**LGI1, Leucine rich glioma inactivated 1, Macaca fascicularis**

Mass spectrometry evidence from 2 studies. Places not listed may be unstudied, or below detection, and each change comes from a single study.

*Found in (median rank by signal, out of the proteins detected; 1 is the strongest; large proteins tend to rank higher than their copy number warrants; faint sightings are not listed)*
* cerebral cortex	no. 1400 of 5300 (1 study)
* spinal cord	no. 1900 of 5200 (1 study)

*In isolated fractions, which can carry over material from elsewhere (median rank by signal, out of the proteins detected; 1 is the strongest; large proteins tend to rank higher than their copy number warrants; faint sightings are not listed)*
* cerebral cortex, synaptosomes	no. 590 of 7900 (1 study)